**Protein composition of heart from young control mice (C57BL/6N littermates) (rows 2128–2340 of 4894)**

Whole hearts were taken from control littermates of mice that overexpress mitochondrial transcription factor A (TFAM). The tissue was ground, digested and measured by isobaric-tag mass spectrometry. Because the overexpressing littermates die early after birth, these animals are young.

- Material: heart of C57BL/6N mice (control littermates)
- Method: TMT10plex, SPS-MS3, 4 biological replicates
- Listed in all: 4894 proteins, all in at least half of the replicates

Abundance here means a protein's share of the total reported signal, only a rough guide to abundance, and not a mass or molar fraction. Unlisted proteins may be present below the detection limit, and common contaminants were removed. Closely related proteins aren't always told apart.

| Rank | Gene | Share (ppm) |
| --- | --- | --- |
| 2128 | Slc12a7 | 47 |
| 2129 | Tcea3 | 46 |
| 2130 | Higd1a | 46 |
| 2131 | Hdhd2 | 46 |
| 2132 | Etfrf1 | 46 |
| 2133 | Macf1 | 46 |
| 2134 | Hgs | 46 |
| 2135 | Limd1 | 46 |
| 2136 | Mtrex | 46 |
| 2137 | Aga | 46 |
| 2138 | Ppp2r5a | 46 |
| 2139 | Snrpe | 46 |
| 2140 | Agfg1 | 46 |
| 2141 | Pank4 | 46 |
| 2142 | Srsf9 | 46 |
| 2143 | Ppil4 | 46 |
| 2144 | Sra1 | 46 |
| 2145 | Pkn2 | 46 |
| 2146 | Sin3a | 46 |
| 2147 | Trmt10c | 46 |
| 2148 | Cwc22 | 46 |
| 2149 | Zpr1 | 46 |
| 2150 | Vta1 | 46 |
| 2151 | Ctcf | 46 |
| 2152 | Ca1 | 46 |
| 2153 | Dgkz | 46 |
| 2154 | Nucks1 | 46 |
| 2155 | Nolc1 | 46 |
| 2156 | Rilpl1 | 46 |
| 2157 | Ctps1 | 46 |
| 2158 | L2hgdh | 46 |
| 2159 | Gtf3c2 | 46 |
| 2160 | Adi1 | 46 |
| 2161 | Drg2 | 46 |
| 2162 | Clns1a | 46 |
| 2163 | Dtymk | 45 |
| 2164 | Gmfb | 45 |
| 2165 | Eif1 | 45 |
| 2166 | Dnmt3a | 45 |
| 2167 | Get3 | 45 |
| 2168 | Rnf40 | 45 |
| 2169 | Map2k6 | 45 |
| 2170 | Cbr2 | 45 |
| 2171 | Thap4 | 45 |
| 2172 | Cdh5 | 45 |
| 2173 | Bcl2l13 | 45 |
| 2174 | Timm10b | 45 |
| 2175 | Senp7 | 45 |
| 2176 | Mrps16 | 45 |
| 2177 | Pf4 | 45 |
| 2178 | Exoc8 | 45 |
| 2179 | Mbd2 | 45 |
| 2180 | Coa3 | 45 |
| 2181 | Ccdc25 | 45 |
| 2182 | Mrtfb | 45 |
| 2183 | Ppme1 | 45 |
| 2184 | Mrps6 | 45 |
| 2185 | Oxsr1 | 45 |
| 2186 | Arl3 | 44 |
| 2187 | Hexim1 | 44 |
| 2188 | Brd4 | 44 |
| 2189 | Fis1 | 44 |
| 2190 | Abcb8 | 44 |
| 2191 | Nsun2 | 44 |
| 2192 | Dennd4c | 44 |
| 2193 | Rpap3 | 44 |
| 2194 | Ptgfrn | 44 |
| 2195 | Srgap2 | 44 |
| 2196 | Anks1a | 44 |
| 2197 | Dido1 | 44 |
| 2198 | Arpc1b | 44 |
| 2199 | Dkc1 | 44 |
| 2200 | Mrpl52 | 44 |
| 2201 | Yap1 | 44 |
| 2202 | Cnot3 | 44 |
| 2203 | Msrb3 | 44 |
| 2204 | Slc35a4 | 44 |
| 2205 | Atp6v1f | 44 |
| 2206 | Tars2 | 44 |
| 2207 | Clip2 | 44 |
| 2208 | Sox6 | 44 |
| 2209 | Cmas | 44 |
| 2210 | Nova2 | 44 |
| 2211 | Rasal2 | 44 |
| 2212 | Ciapin1 | 44 |
| 2213 | Arid1a | 44 |
| 2214 | Sipa1 | 44 |
| 2215 | Cep170 | 44 |
| 2216 | Atp6v1h | 44 |
| 2217 | Ppp1ca | 43 |
| 2218 | Ncam1 | 43 |
| 2219 | Csnk1e | 43 |
| 2220 | Qrsl1 | 43 |
| 2221 | Cnpy3 | 43 |
| 2222 | Rcn2 | 43 |
| 2223 | Zc3h15 | 43 |
| 2224 | Dcaf8 | 43 |
| 2225 | Nudt3 | 43 |
| 2226 | Ogt | 43 |
| 2227 | Cox7a2l | 43 |
| 2228 | Rbbp6 | 43 |
| 2229 | Safb2 | 43 |
| 2230 | Aimp2 | 43 |
| 2231 | Maea | 43 |
| 2232 | Pts | 43 |
| 2233 | Chmp1a | 43 |
| 2234 | Mpdz | 43 |
| 2235 | Ublcp1 | 43 |
| 2236 | Nifk | 43 |
| 2237 | Ptpn6 | 43 |
| 2238 | Cc2d1b | 43 |
| 2239 | Apoc2 | 43 |
| 2240 | Sparc | 43 |
| 2241 | Usp28 | 43 |
| 2242 | Trafd1 | 43 |
| 2243 | Rab6a | 42 |
| 2244 | Akt2 | 42 |
| 2245 | Ints12 | 42 |
| 2246 | Plekha5 | 42 |
| 2247 | Pbrm1 | 42 |
| 2248 | Aip | 42 |
| 2249 | Ncbp3 | 42 |
| 2250 | Surf6 | 42 |
| 2251 | Hdac6 | 42 |
| 2252 | Nelfe | 42 |
| 2253 | Atp2b1 | 42 |
| 2254 | Tnrc6b | 42 |
| 2255 | Nqo2 | 42 |
| 2256 | Lin7c | 42 |
| 2257 | Rela | 42 |
| 2258 | Mrpl55 | 42 |
| 2259 | Oxld1 | 42 |
| 2260 | Tubb6 | 42 |
| 2261 | Mrps10 | 42 |
| 2262 | Prcc | 42 |
| 2263 | Usp7 | 42 |
| 2264 | Ccdc6 | 42 |
| 2265 | Shroom3 | 42 |
| 2266 | Rbms1 | 42 |
| 2267 | Me1 | 42 |
| 2268 | Serpinf1 | 42 |
| 2269 | Golga1 | 42 |
| 2270 | Nop16 | 41 |
| 2271 | Mnat1 | 41 |
| 2272 | Setd3 | 41 |
| 2273 | Mlycd | 41 |
| 2274 | Parva | 41 |
| 2275 | Lgals3 | 41 |
| 2276 | Eloa | 41 |
| 2277 | Dock9 | 41 |
| 2278 | Fam114a2 | 41 |
| 2279 | Rhot2 | 41 |
| 2280 | Tmx3 | 41 |
| 2281 | Stk3 | 41 |
| 2282 | Aldh1a2 | 41 |
| 2283 | Gng5 | 41 |
| 2284 | Chchd7 | 41 |
| 2285 | Mavs | 41 |
| 2286 | Phospho1 | 41 |
| 2287 | Galk2 | 41 |
| 2288 | Cma1 | 41 |
| 2289 | Usp4 | 41 |
| 2290 | Fbln2 | 41 |
| 2291 | Rnf181 | 41 |
| 2292 | Fbxo40 | 41 |
| 2293 | Prep | 41 |
| 2294 | Csrp1 | 41 |
| 2295 | Cdc73 | 41 |
| 2296 | Metap1d | 41 |
| 2297 | Ubfd1 | 41 |
| 2298 | Glyr1 | 41 |
| 2299 | Mbnl1 | 40 |
| 2300 | Tomm20 | 40 |
| 2301 | Cpn2 | 40 |
| 2302 | Ddx41 | 40 |
| 2303 | Rab2a/Rab2b | 40 |
| 2304 | Copg2 | 40 |
| 2305 | Apobec2 | 40 |
| 2306 | Trir | 40 |
| 2307 | Tbrg4 | 40 |
| 2308 | Strn4 | 40 |
| 2309 | Hpcal1 | 40 |
| 2310 | Arfgap3 | 40 |
| 2311 | Emd | 40 |
| 2312 | Cmpk2 | 40 |
| 2313 | Zc3h14 | 40 |
| 2314 | Specc1l | 40 |
| 2315 | Lbr | 40 |
| 2316 | Esam | 40 |
| 2317 | QNG1 | 40 |
| 2318 | Opa3 | 40 |
| 2319 | Pecam1 | 40 |
| 2320 | Ncbp2as2 | 40 |
| 2321 | Samhd1 | 40 |
| 2322 | Fto | 40 |
| 2323 | Exosc10 | 40 |
| 2324 | Pkp4 | 40 |
| 2325 | Tstd3 | 40 |
| 2326 | Gatad2b | 40 |
| 2327 | Sfr1 | 40 |
| 2328 | Vps37b | 40 |
| 2329 | Niban2 | 40 |
| 2330 | Rab3ip | 40 |
| 2331 | Rrs1 | 40 |
| 2332 | Lipe | 39 |
| 2333 | Tsc22d2 | 39 |
| 2334 | Sntb2 | 39 |
| 2335 | Ndufaf5 | 39 |
| 2336 | Xrcc1 | 39 |
| 2337 | Ppm1k | 39 |
| 2338 | Pnpo | 39 |
| 2339 | Dpf2 | 39 |
| 2340 | Ttll12 | 39 |